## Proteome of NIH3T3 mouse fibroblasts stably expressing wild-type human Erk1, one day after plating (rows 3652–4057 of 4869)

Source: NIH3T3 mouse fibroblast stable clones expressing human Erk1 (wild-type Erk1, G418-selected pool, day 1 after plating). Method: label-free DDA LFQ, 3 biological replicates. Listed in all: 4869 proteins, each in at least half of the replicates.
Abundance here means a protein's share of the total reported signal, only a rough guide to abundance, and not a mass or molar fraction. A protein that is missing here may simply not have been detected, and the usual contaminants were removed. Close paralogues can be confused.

| rank | gene | accession | share (ppm) | detected in |
| --- | --- | --- | --- | --- |
| 3652 | Cryzl1 | Q921W4 | 11 | 3/3 |
| 3653 | Ints4 | Q8CIM8 | 11 | 3/3 |
| 3654 | Pfdn6 | Q03958 | 11 | 3/3 |
| 3655 | Carnmt1 | Q80UY1 | 11 | 3/3 |
| 3656 | Suz12 | Q80U70 | 11 | 3/3 |
| 3657 | Clptm1l | Q8BXA5 | 11 | 3/3 |
| 3658 | Ttc9c | Q810A3 | 11 | 3/3 |
| 3659 | Ncaph2 | Q8BSP2 | 11 | 3/3 |
| 3660 | Comtd1 | Q8BIG7 | 11 | 3/3 |
| 3661 | Elovl5 | Q8BHI7 | 11 | 3/3 |
| 3662 | Ergic3 | Q9CQE7 | 11 | 3/3 |
| 3663 | Tanc1 | Q0VGY8 | 11 | 3/3 |
| 3664 | Ccz1 | Q8C1Y8 | 11 | 3/3 |
| 3665 | Dcxr | Q91X52 | 11 | 3/3 |
| 3666 | Pgs1 | Q8BHF7 | 11 | 3/3 |
| 3667 | Yrdc | Q3U5F4 | 11 | 3/3 |
| 3668 | Tbl1x | Q9QXE7 | 11 | 3/3 |
| 3669 | Filip1l | Q6P6L0 | 11 | 3/3 |
| 3670 | Dpy19l1 | A6X919 | 11 | 3/3 |
| 3671 | Bod1l | E9Q6J5 | 11 | 3/3 |
| 3672 | Dctn6 | Q9WUB4 | 11 | 3/3 |
| 3673 | Xrn1 | P97789 | 11 | 3/3 |
| 3674 | Wdr54 | Q9R0D8 | 11 | 3/3 |
| 3675 | Txnrd2 | Q9JLT4 | 11 | 3/3 |
| 3676 | Tsen15 | Q8R3W5 | 11 | 3/3 |
| 3677 | Washc3 | Q9CR27 | 11 | 3/3 |
| 3678 | Mier1 | Q5UAK0 | 11 | 3/3 |
| 3679 | Fcsk | Q7TMC8 | 11 | 3/3 |
| 3680 | Mtmr10 | Q7TPM9 | 11 | 3/3 |
| 3681 | Gpx8 | Q9D7B7 | 11 | 3/3 |
| 3682 | Jun | P05627 | 11 | 3/3 |
| 3683 | Ints11 | Q9CWS4 | 11 | 3/3 |
| 3684 | Mpdu1 | Q9R0Q9 | 11 | 3/3 |
| 3685 | Foxk1 | P42128 | 11 | 3/3 |
| 3686 | Qtrt1 | Q9JMA2 | 11 | 3/3 |
| 3687 | Gnpnat1 | Q9JK38 | 11 | 3/3 |
| 3688 | Arap1 | Q4LDD4 | 11 | 3/3 |
| 3689 | Acot1 | O55137 | 11 | 3/3 |
| 3690 | Bcap29 | Q61334 | 11 | 3/3 |
| 3691 | Rdh13 | Q8CEE7 | 11 | 3/3 |
| 3692 | Commd1 | Q8K4M5 | 11 | 2/3 |
| 3693 | Lyrm4 | Q8K215 | 11 | 3/3 |
| 3694 | Pom121 | Q8K3Z9 | 11 | 3/3 |
| 3695 | Asf1a | Q9CQE6 | 11 | 3/3 |
| 3696 | Git1 | Q68FF6 | 11 | 3/3 |
| 3697 | Myl9 | Q9CQ19 | 11 | 3/3 |
| 3698 | Urm1 | Q9D2P4 | 11 | 3/3 |
| 3699 | Cuedc2 | Q9CXX9 | 11 | 3/3 |
| 3700 | Alg1 | Q921Q3 | 11 | 3/3 |
| 3701 | Iah1 | Q9DB29 | 11 | 3/3 |
| 3702 | Arid1a | A2BH40 | 11 | 3/3 |
| 3703 | Romo1 | P60603 | 11 | 3/3 |
| 3704 | Znhit6 | Q3UFB2 | 11 | 3/3 |
| 3705 | Qsox2 | Q3TMX7 | 11 | 3/3 |
| 3706 | Gcc2 | Q8CHG3 | 11 | 3/3 |
| 3707 | Tspan9 | Q8BJU2 | 11 | 3/3 |
| 3708 | Eml4 | Q3UMY5 | 11 | 3/3 |
| 3709 | Cdkn2aipnl | Q9D211 | 11 | 3/3 |
| 3710 | Ppp2r2d | Q925E7 | 11 | 3/3 |
| 3711 | Vti1a | O89116 | 11 | 3/3 |
| 3712 | Scrn2 | Q8VCA8 | 11 | 3/3 |
| 3713 | Ndufa5 | Q9CPP6 | 11 | 3/3 |
| 3714 | Sema3c | Q62181 | 11 | 3/3 |
| 3715 | Cbr4 | Q91VT4 | 11 | 3/3 |
| 3716 | Spryd4 | Q91WK1 | 10 | 3/3 |
| 3717 | Snip1 | Q8BIZ6 | 10 | 3/3 |
| 3718 | Hars2 | Q99KK9 | 10 | 3/3 |
| 3719 | Dipk2a | Q3USZ8 | 10 | 3/3 |
| 3720 | Oscp1 | Q8BHW2 | 10 | 3/3 |
| 3721 | Ears2 | Q9CXJ1 | 10 | 3/3 |
| 3722 | Opa3 | Q505D7 | 10 | 3/3 |
| 3723 | Man2b1 | O09159 | 10 | 3/3 |
| 3724 | Ascc1 | Q9D8Z1 | 10 | 3/3 |
| 3725 | Cog2 | Q921L5 | 10 | 3/3 |
| 3726 | Fam107b | Q3TGF2 | 10 | 3/3 |
| 3727 | Sipa1 | P46062 | 10 | 3/3 |
| 3728 | Amotl2 | Q8K371 | 10 | 3/3 |
| 3729 | Cacul1 | Q8R0X2 | 10 | 3/3 |
| 3730 | Cpe | Q00493 | 10 | 3/3 |
| 3731 | L2hgdh | Q91YP0 | 10 | 3/3 |
| 3732 | Srbd1 | Q497V5 | 10 | 3/3 |
| 3733 | Gpn1 | Q8VCE2 | 10 | 3/3 |
| 3734 | Sbf1 | Q6ZPE2 | 10 | 3/3 |
| 3735 | Cetn3 | O35648 | 10 | 3/3 |
| 3736 | Timm29 | Q8BGX2 | 10 | 3/3 |
| 3737 | Cetn2 | Q9R1K9 | 10 | 3/3 |
| 3738 | Smad2/Smad3 | Q62432 | 10 | 3/3 |
| 3739 | Mrpl54 | Q9CPW3 | 10 | 3/3 |
| 3740 | Fanci | Q8K368 | 10 | 3/3 |
| 3741 | Lrba | Q9ESE1 | 10 | 3/3 |
| 3742 | Ier3ip1 | Q9CR20 | 10 | 3/3 |
| 3743 | Fbxo6 | Q9QZN4 | 10 | 3/3 |
| 3744 | Srpk2 | O54781 | 10 | 3/3 |
| 3745 | Cdc34 | Q8CFI2 | 10 | 3/3 |
| 3746 | Crat | P47934 | 10 | 3/3 |
| 3747 | Chtf18 | Q8BIW9 | 10 | 3/3 |
| 3748 | Serpina3g | Q5I2A0 | 10 | 3/3 |
| 3749 | Atp7a | Q64430 | 10 | 3/3 |
| 3750 | Ndc80 | Q9D0F1 | 10 | 3/3 |
| 3751 | Chid1 | Q922Q9 | 10 | 3/3 |
| 3752 | Unc119b | Q8C4B4 | 10 | 3/3 |
| 3753 | Ppp1r10 | Q80W00 | 10 | 3/3 |
| 3754 | Polr2d | Q9D7M8 | 10 | 3/3 |
| 3755 | Tdrd3 | Q91W18 | 10 | 2/3 |
| 3756 | Capn6 | O35646 | 9.9 | 3/3 |
| 3757 | Dclk2 | Q6PGN3 | 9.9 | 3/3 |
| 3758 | Chrac1 | Q9JKP8 | 9.9 | 3/3 |
| 3759 | Tmem120a | Q8C1E7 | 9.9 | 2/3 |
| 3760 | Rrp8 | Q9DB85 | 9.9 | 3/3 |
| 3761 | Pdpk1 | Q9Z2A0 | 9.9 | 3/3 |
| 3762 | Topbp1 | Q6ZQF0 | 9.9 | 3/3 |
| 3763 | Rps19bp1 | Q8C6B9 | 9.9 | 3/3 |
| 3764 | Rictor | Q6QI06 | 9.9 | 3/3 |
| 3765 | Smc1b | Q920F6 | 9.9 | 3/3 |
| 3766 | Utp11 | Q9CZJ1 | 9.9 | 3/3 |
| 3767 | Iscu | Q9D7P6 | 9.9 | 3/3 |
| 3768 | Wiz | O88286 | 9.9 | 3/3 |
| 3769 | Mrpl55 | Q9CZ83 | 9.8 | 3/3 |
| 3770 | Ripor1 | Q68FE6 | 9.8 | 3/3 |
| 3771 | Acox1 | Q9R0H0 | 9.8 | 3/3 |
| 3772 | Sirt2 | Q8VDQ8 | 9.8 | 3/3 |
| 3773 | Dmap1 | Q9JI44 | 9.8 | 3/3 |
| 3774 | Col4a2 | P08122 | 9.8 | 3/3 |
| 3775 | Ndufb6 | Q3UIU2 | 9.7 | 3/3 |
| 3776 | Tia1 | P52912 | 9.7 | 3/3 |
| 3777 | Champ1 | Q8K327 | 9.7 | 3/3 |
| 3778 | Mfsd5 | Q921Y4 | 9.7 | 3/3 |
| 3779 | Dlgap4 | B1AZP2 | 9.7 | 3/3 |
| 3780 | Stau2 | Q8CJ67 | 9.7 | 3/3 |
| 3781 | Nudt3 | Q9JI46 | 9.7 | 3/3 |
| 3782 | Tatdn1 | Q6P8M1 | 9.7 | 3/3 |
| 3783 | Slc7a6os | Q7TPE5 | 9.7 | 3/3 |
| 3784 | Tubb2b | Q9CWF2 | 9.6 | 3/3 |
| 3785 | Plekhg5 | Q66T02 | 9.6 | 3/3 |
| 3786 | Zcchc8 | Q9CYA6 | 9.6 | 3/3 |
| 3787 | Mrps33 | Q9D2R8 | 9.6 | 2/3 |
| 3788 | Bacc1 | Q9DCT6 | 9.6 | 3/3 |
| 3789 | Fkbp14 | P59024 | 9.6 | 3/3 |
| 3790 | Samd4b | Q80XS6 | 9.6 | 3/3 |
| 3791 | Ranbp10 | Q6VN19 | 9.6 | 3/3 |
| 3792 | Cog1 | Q9Z160 | 9.6 | 3/3 |
| 3793 | Sirpa | P97797 | 9.6 | 3/3 |
| 3794 | Melk | Q61846 | 9.6 | 3/3 |
| 3795 | Ndufb9 | Q9CQJ8 | 9.5 | 3/3 |
| 3796 | Dis3l2 | Q8CI75 | 9.5 | 3/3 |
| 3797 | Golga1 | Q9CW79 | 9.5 | 3/3 |
| 3798 | Pcid2 | Q8BFV2 | 9.5 | 3/3 |
| 3799 | Tfb1m | Q8JZM0 | 9.5 | 3/3 |
| 3800 | Amdhd2 | Q8JZV7 | 9.5 | 3/3 |
| 3801 | Chka | O54804 | 9.5 | 3/3 |
| 3802 | Alg10b | Q3UGP8 | 9.4 | 3/3 |
| 3803 | Pomp | Q9CQT5 | 9.4 | 3/3 |
| 3804 | Uxs1 | Q91XL3 | 9.4 | 3/3 |
| 3805 | Ube2f | Q9CY34 | 9.4 | 3/3 |
| 3806 | Shc4 | Q6S5L9 | 9.4 | 3/3 |
| 3807 | Aars2 | Q14CH7 | 9.4 | 3/3 |
| 3808 | Cog5 | Q8C0L8 | 9.4 | 3/3 |
| 3809 | Chek1 | O35280 | 9.3 | 3/3 |
| 3810 | Cd82 | P40237 | 9.3 | 3/3 |
| 3811 | IntS13 | Q8QZV7 | 9.3 | 3/3 |
| 3812 | Gtf3c5 | Q8R2T8 | 9.3 | 3/3 |
| 3813 | Asf1b | Q9DAP7 | 9.3 | 3/3 |
| 3814 | Fyn | P39688 | 9.3 | 3/3 |
| 3815 | Slain2 | Q8CI08 | 9.3 | 2/3 |
| 3816 | Ccdc90b | Q8C3X2 | 9.3 | 3/3 |
| 3817 | Fyttd1 | Q91Z49 | 9.3 | 3/3 |
| 3818 | Osgep | Q8BWU5 | 9.2 | 3/3 |
| 3819 | Card19 | Q9D1I2 | 9.2 | 3/3 |
| 3820 | Dph6 | Q9CQ28 | 9.2 | 3/3 |
| 3821 | Ccnb1 | P24860 | 9.2 | 3/3 |
| 3822 | Xpnpep3 | B7ZMP1 | 9.2 | 3/3 |
| 3823 | Upf2 | A2AT37 | 9.2 | 3/3 |
| 3824 | Txnl4a | P83877 | 9.2 | 3/3 |
| 3825 | Ndufs8 | Q8K3J1 | 9.2 | 3/3 |
| 3826 | Tbc1d22a | Q8R5A6 | 9.2 | 3/3 |
| 3827 | Fbxo7 | Q3U7U3 | 9.2 | 3/3 |
| 3828 | Smg1 | Q8BKX6 | 9.2 | 3/3 |
| 3829 | Sh3d19 | Q91X43 | 9.2 | 3/3 |
| 3830 | Rbm27 | Q5SFM8 | 9.2 | 3/3 |
| 3831 | Cep63 | Q3UPP8 | 9.2 | 2/3 |
| 3832 | Tnfaip2 | Q61333 | 9.2 | 3/3 |
| 3833 | Impa2 | Q91UZ5 | 9.1 | 3/3 |
| 3834 | Pbrm1 | Q8BSQ9 | 9.1 | 3/3 |
| 3835 | Rbbp9 | O88851 | 9.1 | 3/3 |
| 3836 | Jup | Q02257 | 9.1 | 3/3 |
| 3837 | Rrn3 | B2RS91 | 9.1 | 3/3 |
| 3838 | Gbp2 | Q9Z0E6 | 9.1 | 3/3 |
| 3839 | Crbn | Q8C7D2 | 9.1 | 3/3 |
| 3840 | Smarcd2 | Q99JR8 | 9.1 | 3/3 |
| 3841 | Fez2 | Q6TYB5 | 9.1 | 3/3 |
| 3842 | Ndufa3 | Q9CQ91 | 9.1 | 3/3 |
| 3843 | Ndufb7 | Q9CR61 | 9.1 | 3/3 |
| 3844 | Fastkd5 | Q7TMV3 | 9.1 | 3/3 |
| 3845 | St3gal1 | P54751 | 9 | 3/3 |
| 3846 | Trmt61a | Q80XC2 | 9 | 3/3 |
| 3847 | Ccdc134 | Q8C7V8 | 9 | 3/3 |
| 3848 | Top3b | Q9Z321 | 9 | 3/3 |
| 3849 | Fcf1 | Q9CTH6 | 9 | 3/3 |
| 3850 | Ndufb4 | Q9CQC7 | 9 | 3/3 |
| 3851 | B3glct | Q8BHT6 | 9 | 3/3 |
| 3852 | Cul7 | Q8VE73 | 9 | 3/3 |
| 3853 | Rusf1 | Q91W34 | 8.9 | 3/3 |
| 3854 | Hspbap1 | Q8BK58 | 8.9 | 3/3 |
| 3855 | Xxylt1 | Q3U4G3 | 8.9 | 3/3 |
| 3856 | Trmt10a | Q8C1Z8 | 8.9 | 3/3 |
| 3857 | Pde4dip | Q80YT7 | 8.9 | 3/3 |
| 3858 | Armc10 | Q9D0L7 | 8.9 | 3/3 |
| 3859 | Cers6 | Q8C172 | 8.9 | 3/3 |
| 3860 | Ecsit | Q9QZH6 | 8.9 | 3/3 |
| 3861 | Amfr | Q9R049 | 8.9 | 3/3 |
| 3862 | Dph1 | Q5NCQ5 | 8.9 | 3/3 |
| 3863 | Tinagl1 | Q99JR5 | 8.9 | 3/3 |
| 3864 | Nfat5 | Q9WV30 | 8.9 | 2/3 |
| 3865 | Cbx8 | Q9QXV1 | 8.8 | 3/3 |
| 3866 | Rcor1 | Q8CFE3 | 8.8 | 3/3 |
| 3867 | Tbc1d10a | P58802 | 8.8 | 3/3 |
| 3868 | Plch1 | Q4KWH5 | 8.8 | 2/3 |
| 3869 | Prepl | Q8C167 | 8.7 | 3/3 |
| 3870 | Pcnt | P48725 | 8.7 | 3/3 |
| 3871 | Mrpl16 | Q99N93 | 8.7 | 3/3 |
| 3872 | Acsf3 | Q3URE1 | 8.7 | 3/3 |
| 3873 | Gpnmb | Q99P91 | 8.7 | 3/3 |
| 3874 | Ndufa11 | Q9D8B4 | 8.7 | 3/3 |
| 3875 | Mzt2 | Q9CQ25 | 8.6 | 2/3 |
| 3876 | Rnaset2b/Rnaset2a | C0HKG6 | 8.6 | 3/3 |
| 3877 | Otud7b | B2RUR8 | 8.6 | 3/3 |
| 3878 | Bud23 | Q9CY21 | 8.6 | 3/3 |
| 3879 | Gins1 | Q9CZ15 | 8.6 | 3/3 |
| 3880 | Prss23 | Q9D6X6 | 8.6 | 3/3 |
| 3881 | Abcb10 | Q9JI39 | 8.6 | 3/3 |
| 3882 | Kif15 | Q6P9L6 | 8.6 | 3/3 |
| 3883 | Wdr62 | Q3U3T8 | 8.6 | 3/3 |
| 3884 | Rtkn | Q8C6B2 | 8.6 | 3/3 |
| 3885 | Cmc1 | Q9CPZ8 | 8.6 | 3/3 |
| 3886 | Gins2 | Q9D600 | 8.6 | 3/3 |
| 3887 | Hsdl1 | Q8BTX9 | 8.5 | 3/3 |
| 3888 | Xpo4 | Q9ESJ0 | 8.5 | 3/3 |
| 3889 | Thada | A8C756 | 8.5 | 3/3 |
| 3890 | Ythdc2 | B2RR83 | 8.5 | 3/3 |
| 3891 | Nras | P08556 | 8.5 | 3/3 |
| 3892 | Synj2bp | Q9D6K5 | 8.5 | 3/3 |
| 3893 | Lrrc57 | Q9D1G5 | 8.5 | 3/3 |
| 3894 | Tor1aip2 | Q8BYU6 | 8.5 | 3/3 |
| 3895 | Frmd4a | Q8BIE6 | 8.5 | 3/3 |
| 3896 | Ddx51 | Q6P9R1 | 8.5 | 3/3 |
| 3897 | Ces2c | Q91WG0 | 8.5 | 3/3 |
| 3898 | Bcs1l | Q9CZP5 | 8.5 | 3/3 |
| 3899 | Pggt1b | Q8BUY9 | 8.5 | 3/3 |
| 3900 | Rilp | Q5ND29 | 8.5 | 3/3 |
| 3901 | Trappc13 | Q3TIR1 | 8.5 | 3/3 |
| 3902 | Nop9 | Q8BMC4 | 8.5 | 3/3 |
| 3903 | Ndufa12 | Q7TMF3 | 8.5 | 3/3 |
| 3904 | Alkbh3 | Q8K1E6 | 8.5 | 3/3 |
| 3905 | Haus3 | Q8QZX2 | 8.5 | 3/3 |
| 3906 | Pole | Q9WVF7 | 8.4 | 3/3 |
| 3907 | Man1a2 | P39098 | 8.4 | 3/3 |
| 3908 | Znf598 | Q80YR4 | 8.4 | 3/3 |
| 3909 | Hikeshi | Q9DD02 | 8.4 | 3/3 |
| 3910 | Fah | P35505 | 8.4 | 3/3 |
| 3911 | Exosc1 | Q9DAA6 | 8.4 | 3/3 |
| 3912 | Srsf4 | Q8VE97 | 8.4 | 3/3 |
| 3913 | Dnajb12 | Q9QYI4 | 8.4 | 3/3 |
| 3914 | Dhrs4 | Q99LB2 | 8.4 | 3/3 |
| 3915 | Lgr4 | A2ARI4 | 8.4 | 3/3 |
| 3916 | Vps11 | Q91W86 | 8.3 | 3/3 |
| 3917 | Ube4a | E9Q735 | 8.3 | 3/3 |
| 3918 | Siae | P70665 | 8.3 | 3/3 |
| 3919 | Stambpl1 | Q76N33 | 8.3 | 3/3 |
| 3920 | Med16 | Q6PGF3 | 8.3 | 3/3 |
| 3921 | Znf148 | Q61624 | 8.3 | 3/3 |
| 3922 | Hax1 | O35387 | 8.3 | 3/3 |
| 3923 | Tmem115 | Q9WUH1 | 8.3 | 3/3 |
| 3924 | Rbm4b/Rbm4 | Q8VE92 | 8.3 | 3/3 |
| 3925 | Rpf1 | Q7TND5 | 8.3 | 3/3 |
| 3926 | Akap8l | Q9R0L7 | 8.3 | 3/3 |
| 3927 | Kri1 | Q8VDQ9 | 8.3 | 3/3 |
| 3928 | Hdac4 | Q6NZM9 | 8.3 | 3/3 |
| 3929 | Rexo4 | Q6PAQ4 | 8.3 | 3/3 |
| 3930 | Krr1 | Q8BGA5 | 8.3 | 3/3 |
| 3931 | Bin3 | Q9JI08 | 8.2 | 3/3 |
| 3932 | Egfr | Q01279 | 8.2 | 3/3 |
| 3933 | Pcbd2 | Q9CZL5 | 8.2 | 3/3 |
| 3934 | Polr1e | Q8K202 | 8.2 | 3/3 |
| 3935 | Thbs4 | Q9Z1T2 | 8.2 | 3/3 |
| 3936 | Mmp2 | P33434 | 8.2 | 3/3 |
| 3937 | Armh3 | Q6PD19 | 8.2 | 3/3 |
| 3938 | Tmem19 | Q91W52 | 8.2 | 3/3 |
| 3939 | Ptrhd1 | D3Z4S3 | 8.2 | 3/3 |
| 3940 | Sdf4 | Q61112 | 8.2 | 3/3 |
| 3941 | Niban1 | Q3UW53 | 8.2 | 2/3 |
| 3942 | Ubtd1 | Q91WB7 | 8.1 | 3/3 |
| 3943 | Ppp1r12c | Q3UMT1 | 8.1 | 3/3 |
| 3944 | Znf706 | Q9D115 | 8.1 | 3/3 |
| 3945 | Ifrd1 | P19182 | 8.1 | 3/3 |
| 3946 | Tmem168 | Q91VX9 | 8.1 | 3/3 |
| 3947 | Znf512 | Q69Z99 | 8.1 | 3/3 |
| 3948 | Pten | O08586 | 8.1 | 3/3 |
| 3949 | Samd9l | Q69Z37 | 8.1 | 3/3 |
| 3950 | Kat7 | Q5SVQ0 | 8.1 | 3/3 |
| 3951 | Pdk1 | Q8BFP9 | 8.1 | 2/3 |
| 3952 | Naa40 | Q8VE10 | 8.1 | 3/3 |
| 3953 | Sp3 | O70494 | 8 | 3/3 |
| 3954 | Cc2d1a | Q8K1A6 | 8 | 3/3 |
| 3955 | Manbal | Q9D8X0 | 8 | 3/3 |
| 3956 | Lbh | Q9CX60 | 8 | 3/3 |
| 3957 | Dysf | Q9ESD7 | 8 | 3/3 |
| 3958 | Slu7 | Q8BHJ9 | 8 | 3/3 |
| 3959 | Adgrl2 | Q8JZZ7 | 8 | 3/3 |
| 3960 | Edc3 | Q8K2D3 | 8 | 3/3 |
| 3961 | Mkrn2 | Q9ERV1 | 8 | 3/3 |
| 3962 | Lrrc41 | Q8K1C9 | 8 | 3/3 |
| 3963 | Dcp1a | Q91YD3 | 8 | 3/3 |
| 3964 | Fam210a | Q8BGY7 | 8 | 3/3 |
| 3965 | Dnaaf5 | B9EJR8 | 8 | 3/3 |
| 3966 | Ints6 | Q6PCM2 | 8 | 3/3 |
| 3967 | Rsrc2 | A2RTL5 | 8 | 3/3 |
| 3968 | Nedd1 | P33215 | 7.9 | 3/3 |
| 3969 | Rab33b | O35963 | 7.9 | 3/3 |
| 3970 | Ints10 | Q8K2A7 | 7.9 | 3/3 |
| 3971 | Ndfip1 | Q8R0W6 | 7.9 | 3/3 |
| 3972 | Aar2 | Q9D2V5 | 7.9 | 3/3 |
| 3973 | Ephb2/Epha7 | P54763 | 7.8 | 3/3 |
| 3974 | Pank3/Pank2 | Q8R2W9 | 7.8 | 3/3 |
| 3975 | Ndufs6 | P52503 | 7.8 | 3/3 |
| 3976 | Rab22a | P35285 | 7.8 | 3/3 |
| 3977 | Cenpe | Q6RT24 | 7.8 | 3/3 |
| 3978 | Pecr | Q99MZ7 | 7.8 | 3/3 |
| 3979 | Cdc42se2 | Q8BGH7 | 7.8 | 3/3 |
| 3980 | DSCC1 | Q14AI0 | 7.8 | 3/3 |
| 3981 | Uri1 | Q3TLD5 | 7.8 | 3/3 |
| 3982 | Paxbp1 | P58501 | 7.7 | 3/3 |
| 3983 | Rhot2 | Q8JZN7 | 7.7 | 3/3 |
| 3984 | Eef1akmt4/Eef1akmt4-Ece2 | P0DPE0 | 7.7 | 3/3 |
| 3985 | Morc3 | F7BJB9 | 7.7 | 3/3 |
| 3986 | Commd7 | Q8BG94 | 7.7 | 3/3 |
| 3987 | Pik3cb | Q8BTI9 | 7.7 | 3/3 |
| 3988 | Dapk3 | O54784 | 7.6 | 3/3 |
| 3989 | Them6 | Q80ZW2 | 7.6 | 3/3 |
| 3990 | Dbr1 | Q923B1 | 7.6 | 3/3 |
| 3991 | Agtrap | Q9WVK0 | 7.6 | 3/3 |
| 3992 | Kif21a | Q9QXL2 | 7.6 | 2/3 |
| 3993 | Q3U6N9 | Q3U6N9 | 7.6 | 3/3 |
| 3994 | Psen1 | P49769 | 7.6 | 3/3 |
| 3995 | Wipf1 | Q8K1I7 | 7.6 | 3/3 |
| 3996 | Itm2c | Q91VK4 | 7.6 | 3/3 |
| 3997 | Uck1 | P52623 | 7.6 | 3/3 |
| 3998 | Mea1 | Q64327 | 7.6 | 3/3 |
| 3999 | Synj1 | Q8CHC4 | 7.6 | 3/3 |
| 4000 | Tut4 | B2RX14 | 7.5 | 3/3 |
| 4001 | Strn4 | P58404 | 7.5 | 3/3 |
| 4002 | Mrpl27 | Q99N92 | 7.5 | 3/3 |
| 4003 | Git2 | Q9JLQ2 | 7.5 | 3/3 |
| 4004 | Pxdn | Q3UQ28 | 7.5 | 3/3 |
| 4005 | Dgat1 | Q9Z2A7 | 7.5 | 3/3 |
| 4006 | Slc25a32 | Q8BMG8 | 7.5 | 3/3 |
| 4007 | Ube2q1 | Q7TSS2 | 7.5 | 3/3 |
| 4008 | Sorbs2 | Q3UTJ2 | 7.5 | 3/3 |
| 4009 | Stx17 | Q9D0I4 | 7.5 | 3/3 |
| 4010 | Ccdc186 | Q8C9S4 | 7.5 | 3/3 |
| 4011 | Hras | Q61411 | 7.5 | 3/3 |
| 4012 | Lars2 | Q8VDC0 | 7.4 | 3/3 |
| 4013 | Reps1 | O54916 | 7.4 | 3/3 |
| 4014 | Polr2l | P62876 | 7.4 | 2/3 |
| 4015 | Rmdn3 | Q3UJU9 | 7.4 | 3/3 |
| 4016 | Rpp38 | Q80UU2 | 7.4 | 3/3 |
| 4017 | Ints14 | Q8R3P6 | 7.4 | 3/3 |
| 4018 | Rybp/Yaf2 | Q8CCI5 | 7.4 | 3/3 |
| 4019 | Nagpa | Q8BJ48 | 7.4 | 3/3 |
| 4020 | Arhgap23 | Q69ZH9 | 7.4 | 3/3 |
| 4021 | Tmem70 | Q921N7 | 7.4 | 3/3 |
| 4022 | Myd88 | P22366 | 7.4 | 3/3 |
| 4023 | Ccdc137 | Q8R0K4 | 7.4 | 3/3 |
| 4024 | Trappc2l | Q9JME7 | 7.4 | 3/3 |
| 4025 | Vps4a | Q8VEJ9 | 7.4 | 3/3 |
| 4026 | Mrm3 | Q5ND52 | 7.4 | 3/3 |
| 4027 | Arhgef12 | Q8R4H2 | 7.3 | 3/3 |
| 4028 | Enah | Q03173 | 7.3 | 3/3 |
| 4029 | Fosl2 | P47930 | 7.3 | 3/3 |
| 4030 | Fam111a | Q9D2L9 | 7.3 | 3/3 |
| 4031 | Galnt10 | Q6P9S7 | 7.3 | 3/3 |
| 4032 | Numb | Q9QZS3 | 7.3 | 3/3 |
| 4033 | Usp48 | Q3V0C5 | 7.3 | 3/3 |
| 4034 | Vkorc1l1 | Q6TEK5 | 7.3 | 3/3 |
| 4035 | Nfya | P23708 | 7.3 | 3/3 |
| 4036 | Tjap1 | Q9DCD5 | 7.3 | 3/3 |
| 4037 | Pals1 | Q9JLB2 | 7.3 | 3/3 |
| 4038 | Polr1d | P97304 | 7.2 | 3/3 |
| 4039 | Emc10 | Q3TAS6 | 7.2 | 3/3 |
| 4040 | Rnf214 | Q8BFU3 | 7.2 | 3/3 |
| 4041 | Slc38a1 | Q8K2P7 | 7.2 | 3/3 |
| 4042 | Pex11b | Q9Z210 | 7.2 | 3/3 |
| 4043 | Hebp2 | Q9WU63 | 7.2 | 3/3 |
| 4044 | Pigu | Q8K358 | 7.2 | 3/3 |
| 4045 | Diaph3 | Q9Z207 | 7.2 | 3/3 |
| 4046 | Fam177a1 | Q8BR63 | 7.2 | 3/3 |
| 4047 | Ctu2 | Q3U308 | 7.2 | 3/3 |
| 4048 | Bphl | Q8R164 | 7.2 | 3/3 |
| 4049 | Fmnl2 | A2APV2 | 7.2 | 3/3 |
| 4050 | Syngr2 | O55101 | 7.2 | 2/3 |
| 4051 | Smad4 | P97471 | 7.1 | 3/3 |
| 4052 | Cnot8 | Q9D8X5 | 7.1 | 3/3 |
| 4053 | Tprg1l | Q9DBS2 | 7.1 | 3/3 |
| 4054 | Pon2 | Q62086 | 7.1 | 3/3 |
| 4055 | Gtf3c1 | Q8K284 | 7.1 | 3/3 |
| 4056 | Fam32a | Q9CR80 | 7.1 | 2/3 |
| 4057 | Kif14 | L0N7N1 | 7.1 | 3/3 |